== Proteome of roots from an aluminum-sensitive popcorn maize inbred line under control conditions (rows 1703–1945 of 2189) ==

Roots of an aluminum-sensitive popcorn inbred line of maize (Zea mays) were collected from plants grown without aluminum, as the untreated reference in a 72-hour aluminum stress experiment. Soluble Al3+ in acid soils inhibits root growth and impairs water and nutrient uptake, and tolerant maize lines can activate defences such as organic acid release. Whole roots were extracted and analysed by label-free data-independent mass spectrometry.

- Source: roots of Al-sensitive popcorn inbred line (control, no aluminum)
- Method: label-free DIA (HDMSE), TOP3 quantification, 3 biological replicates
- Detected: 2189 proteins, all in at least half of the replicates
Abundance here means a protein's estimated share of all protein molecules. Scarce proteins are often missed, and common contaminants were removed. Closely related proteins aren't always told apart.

1703. LOC103654870 (Uncharacterized conserved protein UCP015417 vWA): 110 ppm
1704. LOC100282933 (Spermidine synthase 1): 110 ppm
1705. ZEAMMB73_Zm00001d004466 (Protein transport protein Sec24-like): 110 ppm
1706. LOC103629287 (Ras-related protein RABD1): 110 ppm
1707. ZEAMMB73_Zm00001d028474 (Beta-galactosidase): 110 ppm
1708. LOC100383137 (Plasma membrane ATPase): 110 ppm
1709. ZEAMMB73_Zm00001d018859 (Ubiquitin carboxyl-terminal hydrolase 13): 110 ppm
1710. ZEAMMB73_Zm00001d044243 (3'-5' exonuclease domain-containing protein / K homology domain-containing protein / KH domain-containing protein): 110 ppm
1711. LOC103650969 (Protein YLS9): 110 ppm
1712. ZEAMMB73_Zm00001d036301 (Pre-mRNA-processing-splicing factor 8A): 110 ppm
1713. PRMS (Pathogenesis-related protein PRMS): 110 ppm
1714. LOC100282802 (HGA4): 110 ppm
1715. EFTS (Elongation factor Ts, mitochondrial): 100 ppm
1716. ZEAMMB73_Zm00001d036905 (Transducin/WD40 repeat-like superfamily protein): 100 ppm
1717. ZEAMMB73_Zm00001d048081 (Methionine--tRNA ligase cytoplasmic): 100 ppm
1718. LOC103641995 (Extensin-like protein): 100 ppm
1719. ZEAMMB73_Zm00001d009734 (Protein HYPER-SENSITIVITY-RELATED 4): 100 ppm
1720. ZEAMMB73_Zm00001d003017 (Adenosine kinase 2): 100 ppm
1721. ZEAMMB73_Zm00001d027876 (Omega-amidase chloroplastic): 100 ppm
1722. LOC100192575 (2-oxoglutarate (2OG) and Fe(II)-dependent oxygenase superfamily protein): 100 ppm
1723. LOC100280067 (Homoserine dehydrogenase): 100 ppm
1724. ZEAMMB73_Zm00001d044096 (Carbonic anhydrase): 100 ppm
1725. LOC100285126 (SelT-like protein): 100 ppm
1726. LOC100280285 (Pectinesterase): 100 ppm
1727. LOC100283376 (3-isopropylmalate dehydrogenase): 100 ppm
1728. ZEAMMB73_Zm00001d045911 (Uncharacterized conserved protein (UCP030210)): 100 ppm
1729. LOC100192912 (Branched-chain-amino-acid aminotransferase): 100 ppm
1730. ZEAMMB73_Zm00001d016559 (Ubiquitin-activating enzyme E1 domain-containing protein 1): 100 ppm
1731. ZEAMMB73_Zm00001d037934 (UDP-glucuronic acid decarboxylase 4): 100 ppm
1732. LOC103654835 (Ubiquitin family protein): 100 ppm
1733. ZEAMMB73_Zm00001d010017 (Putative ribosomal protein L11 family protein): 100 ppm
1734. ZEAMMB73_Zm00001d022378 (Protein transport protein SEC31 homolog B): 100 ppm
1735. LOC732807 (Beta-glucosidase2): 100 ppm
1736. LOC100274074 (Pentatricopeptide (PPR) repeat protein-like): 100 ppm
1737. p5cr (Pyrroline-5-carboxylate reductase): 100 ppm
1738. ZEAMMB73_Zm00001d041511 (Heparanase-like protein 1): 100 ppm
1739. ZEAMMB73_Zm00001d024009 (Chaperone protein ClpC1 chloroplastic): 100 ppm
1740. LOC100283804 (Erwinia induced protein 1): 100 ppm
1741. ZEAMMB73_Zm00001d006125 (Proteasome subunit beta type): 100 ppm
1742. LOC100282286 (Oligosaccharide transporter): 100 ppm
1743. ZEAMMB73_Zm00001d021400 (Octicosapeptide/Phox/Bem1p (PB1) domain-containing protein / tetratricopeptide repeat (TPR)-containing protein): 100 ppm
1744. ZEAMMB73_Zm00001d043752 (Glycosyltransferase): 99 ppm
1745. ZEAMMB73_Zm00001d021952 (Calcium-dependent lipid-binding (CaLB domain) family protein): 99 ppm
1746. ZEAMMB73_Zm00001d043468 (Trehalose-6-phosphate synthase6): 99 ppm
1747. ZEAMMB73_Zm00001d044916 (Acylaminoacyl-peptidase1): 99 ppm
1748. LOC100193085 (Ras-related protein RABA1f): 99 ppm
1749. P49727 (Cytochrome b-c1 complex subunit Rieske, mitochondrial): 99 ppm
1750. ZEAMMB73_Zm00001d024936 (Fatty acid amide hydrolase): 99 ppm
1751. A0A1X7YIM9 (Uncharacterized protein): 99 ppm
1752. ZEAMMB73_Zm00001d051227 (Alcohol dehydrogenase-like 6): 99 ppm
1753. LOC101027254 (Alpha-dioxygenase 1): 98 ppm
1754. LOC100283693 (Legumin-like protein): 97 ppm
1755. LOC100381785 (Putative DEAD-box ATP-dependent RNA helicase family protein): 97 ppm
1756. LOC100382538 (RNA-binding (RRM/RBD/RNP motifs) family protein): 97 ppm
1757. LOC100282614 (UDP-arabinopyranose mutase 3): 97 ppm
1758. LOC732776 (Putative oxidoreductase, aldo/keto reductase family protein): 97 ppm
1759. ZEAMMB73_Zm00001d004105 (40S ribosomal protein S4-3): 97 ppm
1760. LOC103634615 (ABC transporter E family member 2): 97 ppm
1761. ZEAMMB73_Zm00001d011850 (Protein MEMO1): 97 ppm
1762. ZEAMMB73_Zm00001d003059 (Putative low-specificity L-threonine aldolase 1): 97 ppm
1763. LOC541829 (Glutathione transferase11): 97 ppm
1764. ZEAMMB73_Zm00001d047981 (Glutamate decarboxylase): 97 ppm
1765. ZEAMMB73_Zm00001d046445 (Transducin/WD40 repeat-like superfamily protein): 97 ppm
1766. ZEAMMB73_Zm00001d040562 (ABC transporter B family member 21): 96 ppm
1767. ZEAMMB73_Zm00001d009447 (ABC transporter B family member 9): 96 ppm
1768. ZEAMMB73_Zm00001d017111 (Very-long-chain 3-oxoacyl-CoA reductase 1): 96 ppm
1769. ZEAMMB73_Zm00001d014294 (Acetyl-CoA carboxylase 1): 96 ppm
1770. ZEAMMB73_Zm00001d038859 (Phosphoribosylamine--glycine ligase chloroplastic): 96 ppm
1771. ZEAMMB73_Zm00001d022181 (Phospho-2-dehydro-3-deoxyheptonate aldolase): 95 ppm
1772. NIT1 (Nitrilase 1): 95 ppm
1773. LOC100283364 (60S ribosomal protein L22-2): 95 ppm
1774. ZEAMMB73_Zm00001d002034 (6,7-dimethyl-8-ribityllumazine synthase): 95 ppm
1775. ZEAMMB73_Zm00001d022445 (Alpha-galactosidase): 95 ppm
1776. ZEAMMB73_Zm00001d037808 (GOLD domain-containing protein): 95 ppm
1777. ZEAMMB73_Zm00001d024211 (Alpha-humulene/(-)-(E)-beta-caryophyllene synthase): 95 ppm
1778. LOC103653246 (Thiaminase1): 95 ppm
1779. ZEAMMB73_Zm00001d010512 (ARM repeat superfamily protein): 94 ppm
1780. ZEAMMB73_Zm00001d023238 (Long chain acyl-CoA synthetase 6 peroxisomal): 94 ppm
1781. LOC100272249 (AP-4 complex subunit mu): 94 ppm
1782. LOC103633092 (Pantothenate kinase 2): 94 ppm
1783. ZEAMMB73_Zm00001d007792 (Actin-7): 94 ppm
1784. ZEAMMB73_Zm00001d048627 (ATP-citrate synthase alpha chain protein 3): 94 ppm
1785. LOC100283093 (GroES-like zinc-binding alcohol dehydrogenase family protein): 94 ppm
1786. ZEAMMB73_Zm00001d004667 (Protein transport protein Sec24-like CEF): 94 ppm
1787. LOC100382068 (SEC1 family transport protein SLY1): 93 ppm
1788. LOC100272618 (Aldose 1-epimerase): 93 ppm
1789. ZEAMMB73_Zm00001d008743 (Ubiquitin carboxyl-terminal hydrolase): 93 ppm
1790. LOC100501482 (Trehalose-6-phosphate synthase13): 93 ppm
1791. ZEAMMB73_Zm00001d003846 (Mitochondrial import inner membrane translocase subunit Tim17/Tim22/Tim23 family protein): 93 ppm
1792. ZEAMMB73_Zm00001d039374 (RING-H2 finger protein ATL3): 93 ppm
1793. LOC100273146 (ABC transporter I family member 6 chloroplastic): 93 ppm
1794. ZEAMMB73_Zm00001d045848 (ATP-dependent DNA helicase): 92 ppm
1795. ZEAMMB73_Zm00001d051163 (Phenylalanine ammonia-lyase): 92 ppm
1796. ZEAMMB73_Zm00001d042329 (Mitochondrial import receptor subunit TOM20-4): 92 ppm
1797. LOC100286022 (Putative AMP-dependent synthetase and ligase superfamily protein): 92 ppm
1798. ZEAMMB73_Zm00001d005421 (Aquaporin PIP2-2): 91 ppm
1799. LOC100282122 ((+)-neomenthol dehydrogenase): 91 ppm, seen in 2 of 3
1800. PPDK1 (Pyruvate, phosphate dikinase 1, chloroplastic): 91 ppm
1801. LOC100273168 (Fatty acid biosynthesis1): 91 ppm
1802. ZEAMMB73_Zm00001d030877 (Putative L-gulonolactone oxidase 6): 91 ppm
1803. ZEAMMB73_Zm00001d007195 (Alpha-L-arabinofuranosidase 1): 91 ppm
1804. ZEAMMB73_Zm00001d046705 (Dihydroflavonol-4-reductase): 90 ppm, seen in 2 of 3
1805. ZEAMMB73_Zm00001d034107 (Cytochrome P450 family 81 subfamily D polypeptide 8): 90 ppm
1806. ZEAMMB73_Zm00001d008788 (Eukaryotic translation initiation factor 3 subunit A): 90 ppm
1807. LOC100384448 (NDR1/HIN1-like 25): 90 ppm
1808. LOC100381648 (Transmembrane 9 superfamily member): 89 ppm
1809. LOC100383198 (Endosomal targeting BRO1-like domain-containing protein): 89 ppm
1810. LOC100216670 (Ras-related protein RABA2c): 89 ppm
1811. LOC100191849 (AMP-binding protein): 89 ppm
1812. ZEAMMB73_Zm00001d037656 (Xylanase inhibitor protein 1): 88 ppm
1813. LOC100383555 (Peptidyl-prolyl cis-trans isomerase CYP40): 88 ppm
1814. ZEAMMB73_Zm00001d038867 (Uncharacterized protein): 88 ppm
1815. ZEAMMB73_Zm00001d004640 (Protein transport protein SEC23): 88 ppm
1816. ZEAMMB73_Zm00001d018734 (Pathogenesis-related protein 1): 88 ppm
1817. LOC100191322 (Electron transfer flavoprotein subunit alpha mitochondrial): 88 ppm
1818. ZEAMMB73_Zm00001d036666 (Putative phosphoglucomutase cytoplasmic 1): 88 ppm
1819. LOC100284791 (ABC-type transport system periplasmic component): 88 ppm
1820. ZEAMMB73_Zm00001d001941 (Invertase cell wall4): 88 ppm
1821. ZEAMMB73_Zm00001d037961 (Malic enzyme): 87 ppm
1822. ZEAMMB73_Zm00001d011192 (Carbamoyl-phosphate synthase large chain chloroplastic): 87 ppm
1823. ZEAMMB73_Zm00001d028438 (Guanine-nucleotide-exchange protein): 87 ppm
1824. ZEAMMB73_Zm00001d045269 (Multidrug resistance-associated protein3): 86 ppm
1825. LOC100191844 (Transmembrane 9 superfamily member): 86 ppm
1826. ZEAMMB73_Zm00001d006623 (Polygalacturonase inhibitor 1): 86 ppm
1827. LOC103634834 (Putative carboxylesterase 15): 85 ppm
1828. ZEAMMB73_Zm00001d034385 (Aldehyde oxidase3): 85 ppm
1829. LOC100284551 (Glutamate decarboxylase): 85 ppm
1830. LOC100273206 (Early nodulin-like protein 9): 85 ppm
1831. LOC100192871 (Alpha-L-fucosidase 1): 85 ppm
1832. ZEAMMB73_Zm00001d019396 (Actin-7): 85 ppm
1833. LOC100272870 (Acidic endochitinase): 85 ppm
1834. ZEAMMB73_Zm00001d015300 (60S ribosomal protein L19): 85 ppm
1835. LOC103638615 (Kaurene oxidase2): 84 ppm
1836. LOC542230 (Catalase): 84 ppm
1837. ZEAMMB73_Zm00001d031490 (Chaperone protein dnaJ 10): 84 ppm
1838. LOC100136827 (Phosphoinositide phospholipase C): 84 ppm
1839. LOC100382050 (Molybdopterin molybdenumtransferase): 84 ppm
1840. ZEAMMB73_Zm00001d016118 (ATP synthase subunit 1): 83 ppm
1841. LOC100274471 (Mannose-1-phosphate guanylyltransferase 1): 83 ppm
1842. ZEAMMB73_Zm00001d021132 (3-hydroxyisobutyryl-CoA hydrolase 1): 83 ppm
1843. ZEAMMB73_Zm00001d026235 (Phospholipid scramblase): 83 ppm
1844. ZEAMMB73_Zm00001d019040 (D-2-hydroxyglutarate dehydrogenase mitochondrial): 83 ppm
1845. ZEAMMB73_Zm00001d011315 (ABC transporter G family member 40): 83 ppm
1846. LOC103650331 (Beta-glucosidase 17): 83 ppm
1847. ZEAMMB73_Zm00001d022573 (26S proteasome regulatory subunit 4 homolog A): 83 ppm
1848. ZEAMMB73_Zm00001d014116 (Phosphate transporter protein1): 83 ppm
1849. TUBB2 (Tubulin beta-2 chain): 83 ppm
1850. ZEAMMB73_Zm00001d005157 (Glutamine-dependent NAD(+) synthetase): 83 ppm
1851. LOC100381531 (Polyadenylate-binding protein): 82 ppm
1852. ZEAMMB73_Zm00001d011336 (UBP1-associated protein 2C): 82 ppm
1853. ZEAMMB73_Zm00001d030126 (26S proteasome non-ATPase regulatory subunit 13 homolog A): 81 ppm
1854. LOC100280801 (40S ribosomal protein S25-2): 81 ppm
1855. ZEAMMB73_Zm00001d033945 (Diphosphomevalonate decarboxylase MVD2): 81 ppm
1856. LOC100191314 (60S ribosomal protein L4-1): 81 ppm
1857. ZEAMMB73_Zm00001d002244 (Polyadenylate-binding protein RBP45C): 81 ppm, seen in 2 of 3
1858. LOC100279063 (Ras-related protein RABA2a): 81 ppm
1859. ZEAMMB73_Zm00001d025131 (Protein disulfide isomerase11): 81 ppm
1860. ZEAMMB73_Zm00001d048090 (Purple acid phosphatase): 81 ppm
1861. ZEAMMB73_Zm00001d019568 (Phosphoglucosamine mutase family protein): 81 ppm
1862. ZEAMMB73_Zm00001d007075 (Protein transport protein SEC31 homolog B): 80 ppm
1863. ZEAMMB73_Zm00001d018145 (Presequence protease 2 chloroplastic/mitochondrial): 80 ppm
1864. LOC541836 (Glutathione S-transferase): 80 ppm
1865. ZEAMMB73_Zm00001d006717 (SUMO-activating enzyme subunit): 80 ppm, seen in 2 of 3
1866. LOC100273909 (Eukaryotic translation initiation factor 3 subunit K): 80 ppm
1867. LOC100280362 (Alpha/beta-Hydrolases superfamily protein): 80 ppm
1868. ZEAMMB73_Zm00001d002065 (Insect resistance3): 80 ppm
1869. ZEAMMB73_Zm00001d045251 (Acyl-coenzyme A oxidase): 79 ppm
1870. LOC542323 (60S acidic ribosomal protein P2-5): 79 ppm
1871. LOC100193244 (Pyruvate kinase): 78 ppm
1872. ZEAMMB73_Zm00001d039355 (Histone-lysine N-methyltransferase): 78 ppm
1873. LOC100191591 (Alkaline/neutral invertase CINV2): 78 ppm
1874. LOC100274483 (Dihydrolipoamide acetyltransferase component of pyruvate dehydrogenase complex): 78 ppm
1875. ZEAMMB73_Zm00001d039483 (26S proteasome non-ATPase regulatory subunit 8 homolog A): 78 ppm
1876. ZEAMMB73_Zm00001d013995 (Peptide-N4-(N-acetyl-beta-glucosaminyl)asparagine amidase A protein): 78 ppm
1877. ZEAMMB73_Zm00001d038865 (60S ribosomal protein L28-1): 78 ppm, seen in 2 of 3
1878. LOC103646666 (Transketolase-1 chloroplastic): 77 ppm
1879. LOX5 (Lipoxygenase): 77 ppm
1880. ZEAMMB73_Zm00001d047153 (Myosin heavy chain-related protein): 77 ppm
1881. LOC100276695 (Osmotin-like protein OSM34): 77 ppm
1882. LOC100284964 (Histidinol dehydrogenase, chloroplastic): 76 ppm
1883. GLN2 (Glutamine synthetase, chloroplastic): 76 ppm
1884. LOC100282752 (Glucose-6-phosphate 1-epimerase): 76 ppm, seen in 2 of 3
1885. ZEAMMB73_Zm00001d028782 (Eukaryotic translation initiation factor 2 subunit alpha): 76 ppm
1886. LOC100383860 (Plasma membrane ATPase): 76 ppm
1887. ZEAMMB73_Zm00001d014903 (Phosphoinositide phospholipase C): 76 ppm
1888. ZEAMMB73_Zm00001d005306 (Dynamin-related protein 1E): 76 ppm
1889. ZEAMMB73_Zm00001d010050 (Cytosolic endo-beta-N-acetylglucosaminidase 1): 76 ppm
1890. ZEAMMB73_Zm00001d032699 (Transportin MOS14): 76 ppm
1891. ZEAMMB73_Zm00001d006476 (Aconitate hydratase): 75 ppm
1892. LOC100282962 (Protein binding protein): 75 ppm
1893. LOC100274286 (Glycosyltransferase): 75 ppm
1894. ZEAMMB73_Zm00001d007775 (Membrane H(+)-ATPase1): 75 ppm
1895. LOC100285183 (Subtilisin-like protease): 75 ppm
1896. ZEAMMB73_Zm00001d007133 (Histone-arginine methyltransferase CARM1): 75 ppm
1897. LOC100286384 (AKIN gamma): 75 ppm
1898. LOC100283140 (14-3-3-like protein): 75 ppm
1899. ZEAMMB73_Zm00001d009311 (60S ribosomal protein L11-2): 75 ppm
1900. LOC103632243 (CASP-like protein): 75 ppm
1901. ZEAMMB73_Zm00001d044156 (Cytochrome P450 family 72 subfamily A polypeptide 8): 75 ppm
1902. THI1-2 (Thiamine thiazole synthase 2, chloroplastic): 75 ppm
1903. LOC100273227 (3'-5' exonuclease domain-containing protein / K homology domain-containing protein / KH domain-containing protein): 75 ppm
1904. ZEAMMB73_Zm00001d032467 (Cytochrome P450 84A1): 75 ppm
1905. LOC542464 (Peroxidase): 74 ppm
1906. LOC100281532 (Phenylalanine ammonia-lyase): 74 ppm
1907. ZEAMMB73_Zm00001d009745 (DNA damage-binding protein 1a): 74 ppm
1908. LOC103635662 (Putative carboxylesterase 17): 74 ppm
1909. ZEAMMB73_Zm00001d024753 (Peroxidase): 74 ppm
1910. LOC100281708 (Cystathionine beta-lyase chloroplastic): 74 ppm
1911. LOC100216841 (Ribosomal protein L19): 73 ppm
1912. ZEAMMB73_Zm00001d034531 (Dihydrolipoamide acetyltransferase component of pyruvate dehydrogenase complex): 73 ppm
1913. LOC100217128 (Isocitrate dehydrogenase): 73 ppm
1914. ZEAMMB73_Zm00001d029626 (Xanthine dehydrogenase 1): 73 ppm
1915. ZEAMMB73_Zm00001d008628 (Gamma-glutamyltranspeptidase 3): 73 ppm
1916. LOC100193699 (60S ribosomal protein L32-1): 73 ppm, seen in 2 of 3
1917. LOC103632819 (Cytochrome P450 84A1): 73 ppm
1918. ZEAMMB73_Zm00001d023867 (Golgin candidate 6): 73 ppm
1919. LOC100284056 (Hydroxycinnamoyltransferase10): 73 ppm
1920. LOC100501808 (Aspartyl protease family protein 2): 73 ppm
1921. LOC100170238 (Indole-3-glycerol phosphate lyase): 73 ppm
1922. ZEAMMB73_Zm00001d051804 (Glutamine synthetase): 73 ppm
1923. ZEAMMB73_Zm00001d040038 (Actin-interacting protein 1-2): 72 ppm
1924. LOC100383591 (AP-4 complex subunit epsilon): 72 ppm
1925. ZEAMMB73_Zm00001d030533 (NAD(P)H-hydrate epimerase): 72 ppm
1926. ZEAMMB73_Zm00001d039940 (Helicase protein MOM1): 72 ppm
1927. PDC1 (Pyruvate decarboxylase 1): 71 ppm
1928. LOC100191272 (Phosphoglycolate phosphatase): 71 ppm
1929. ZEAMMB73_Zm00001d009936 (Basic endochitinase A): 71 ppm
1930. ZEAMMB73_Zm00001d011483 (Transducin/WD40 repeat-like superfamily protein): 71 ppm
1931. ZEAMMB73_Zm00001d016551 (Leucine aminopeptidase 2 chloroplastic): 71 ppm
1932. ZEAMMB73_Zm00001d038948 (Glutamate synthase 1): 71 ppm
1933. ZEAMMB73_Zm00001d011411 (Beta-adaptin-like protein): 71 ppm
1934. ZEAMMB73_Zm00001d044442 (ABC transporter G family member 40): 70 ppm
1935. ZEAMMB73_Zm00001d029087 (Sucrose synthase): 70 ppm
1936. ZEAMMB73_Zm00001d036439 (Arogenate dehydrogenase isoform 2): 70 ppm
1937. nfc102 (Nucleosome/chromatin assembly factor C): 70 ppm
1938. LOC103654087 (Sucrose synthase): 70 ppm
1939. LOC100275408 (NADPH:quinone oxidoreductase): 70 ppm, seen in 2 of 3
1940. LOC100191950 (Glycerol-3-phosphate dehydrogenase): 70 ppm
1941. A0A1X7YHF8 (Multifunctional fusion protein): 69 ppm
1942. IN2-2 (IN2-2 protein): 69 ppm
1943. ZEAMMB73_Zm00001d010925 (Peroxidase): 69 ppm
1944. LOC103646852 (Glyoxylate/hydroxypyruvate reductase HPR3): 69 ppm
1945. ZEAMMB73_Zm00001d034914 (Protein EXPORTIN 1A): 69 ppm